Title: PYGM – Alpha-1,4 glucan phosphorylase, Sus scrofa

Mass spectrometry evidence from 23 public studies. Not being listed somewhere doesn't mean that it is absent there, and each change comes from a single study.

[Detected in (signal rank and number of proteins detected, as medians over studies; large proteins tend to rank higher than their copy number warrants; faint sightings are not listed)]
• skeletal muscle  #16 of 1900 (2 studies, 12 to 19)
• left atrium  #34 of 5200 (1 study)
• skeletal muscle  #21 of 780 (1 study)
• right atrium  #57 of 5200 (1 study)
• right ventricle  #68 of 5000 (1 study)
• left ventricle  #76 of 5000 (1 study)
• longissimus dorsi muscle  #120 of 5100 (1 study)
• caudate nucleus  #140 of 5100 (1 study)
• cerebral cortex  #140 of 4600 (1 study)
• fermented sausage (Sus scrofa with Lactococcus lactis)  #96 of 1900 (1 study)
• breast  #190 of 2200 (1 study)
• jejunum (Sus scrofa domesticus with Porcine epidemic diarrhea virus)  #150 of 1300 (1 study)
• jejunum  #180 of 1300 (1 study)
• heart left ventricle  #190 of 1300 (1 study)
• heart  #340 of 2400 (1 study)
• ileum  #400 of 3300 (1 study)
• jejunum  #490 of 3500 (1 study)
• duodenum  #540 of 3500 (1 study)
• IPEC-J2 cells  #500 of 2000 (1 study)
• cerebrospinal fluid  #300 of 740 (1 study)
• IPEC-J2 cells (Sus scrofa with Salmonella enterica)  #510 of 2100 (1 study)
• stomach fundus  #550 of 2400 (1 study)
• distal colon  #640 of 3200 (1 study)
• cecum  #710 of 3500 (1 study)
• stomach pylorus  #770 of 3000 (1 study)
• proximal colon  #820 of 3500 (1 study)
• artery  #800 of 2100 (1 study)
• blood plasma  #650 of 1000 (1 study)
• endometrium  #1400 of 5100 (1 study)
• liver  #1600 of 5600 (1 study)
• lung  #1700 of 6100 (1 study)
• lung  #1500 of 4600 (1 study)
• lung lower lobe  #1400 of 3200 (1 study)
• vocal fold  #1000 of 1600 (1 study)
• lung upper lobe  #1500 of 2900 (1 study)
• kidney  #2000 of 3300 (1 study)
• pancreas  #3000 of 6000 (1 study)

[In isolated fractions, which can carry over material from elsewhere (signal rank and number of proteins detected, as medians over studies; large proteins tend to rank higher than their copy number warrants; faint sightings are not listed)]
• meat exudate, peptides below 10 kDa  #28 of 99 (1 study)
• heart, extracellular matrix  #72 of 530 (1 study)

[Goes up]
• 6 months vs 0 months old, large-body Lijiang pigs — longissimus dorsi muscle of large-body Lijiang pigs — 25x (n=3)
• 6 months vs 0 months old, small-body Lijiang pigs — longissimus dorsi muscle of small-body Lijiang pigs — 14x (n=3)
• storage at -2 C for 25 days vs fresh — exudate from pork longissimus lumborum muscle, peptides below 10 kDa — 5x (n=3)

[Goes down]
• storage at 10 C for 72 hours vs fresh — exudate from pork longissimus lumborum muscle, peptides below 10 kDa — 5x (n=3)
• Duchenne muscular dystrophy model (DMD exon 52 deletion) vs wild type — skeletal muscle (tibialis cranialis) of 3.5-month-old pigs — 2.3x (n=3)